Title: COG6 (Conserved oligomeric Golgi complex subunit 6), Arabidopsis thaliana

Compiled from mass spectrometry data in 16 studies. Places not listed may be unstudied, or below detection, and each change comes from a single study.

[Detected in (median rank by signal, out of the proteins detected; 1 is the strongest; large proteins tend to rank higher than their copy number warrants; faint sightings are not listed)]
• cell suspension culture	rank 2000 of 4800 (1 study)
• root	rank 2600 of 6600 (5 studies, 2000 to 3200)
• leaf epidermis (Arabidopsis thaliana with Fusarium graminearum)	rank 2200 of 3600 (1 study)
• seed	rank 3400 of 7800 (1 study)
• seedling	rank 2900 of 5500 (4 studies, 2500 to 4300)
• mature pollen	rank 2500 of 3700 (1 study)
• shoot	rank 3000 of 5000 (2 studies, 2400 to 3500)
• whole plant	rank 4400 of 8500 (2 studies, 3800 to 5000)

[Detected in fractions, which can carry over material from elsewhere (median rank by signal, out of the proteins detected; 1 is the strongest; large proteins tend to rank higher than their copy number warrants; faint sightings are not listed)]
• seed, polysomes	rank 1900 of 6400 (1 study)

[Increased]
• imbibed (48 h) vs freshly harvested seeds, polysomal fraction — seeds of Arabidopsis thaliana accession Col-0 — 3.6× (n=3)